# Beta propeller protein 1 (Tb927.8.1980), Trypanosoma brucei

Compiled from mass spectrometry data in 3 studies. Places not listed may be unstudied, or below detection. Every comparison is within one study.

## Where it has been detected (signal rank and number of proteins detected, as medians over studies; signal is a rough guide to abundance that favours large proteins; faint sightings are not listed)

bloodstream form — no. 2100 of 3900 (1 study)

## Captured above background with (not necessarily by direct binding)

eYFP-MVP1 pull-down vs untagged parental control, Triton X-100 low salt — anti-GFP pull-downs from procyclic-form Trypanosoma brucei brucei cells — quantified only in eYFP-MVP1 (n=3)
TAC53 pull-down vs control pull-down — mitochondria-enriched lysates of Trypanosoma brucei cells — quantified only in TAC53 bait (n=3, technical repeats)